Title: Pseudomonas aeruginosa PA5202 (Thioesterase domain-containing protein)

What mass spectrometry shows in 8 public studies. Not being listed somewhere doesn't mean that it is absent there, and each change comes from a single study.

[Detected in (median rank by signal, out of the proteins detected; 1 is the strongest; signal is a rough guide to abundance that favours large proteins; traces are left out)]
cultured cells (Pseudomonas aeruginosa with Pseudomonas phage phiKZ)	rank 1500 of 3000 (2 studies, 940 to 2000)
cultured cells	rank 1900 of 3500 (6 studies, 690 to 2400)
cultured cells (Pseudomonas aeruginosa with Pseudomonas phage WCHPA-P1)	rank 2100 of 3400 (1 study)